## tjp1b (Tight junction protein 1b) in Danio rerio [E7FE08]

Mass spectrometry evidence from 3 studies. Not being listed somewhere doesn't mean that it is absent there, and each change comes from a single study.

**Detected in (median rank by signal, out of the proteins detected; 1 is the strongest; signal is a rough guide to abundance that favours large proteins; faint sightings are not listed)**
- embryo: rank 3100 of 7700 (1 study)
- larval trunk: rank 2700 of 5700 (1 study)

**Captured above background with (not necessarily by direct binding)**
- ventricles of adult zebrafish hearts; fully decellularized vs native whole ventricles: quantified only in fully decellularized (n=3)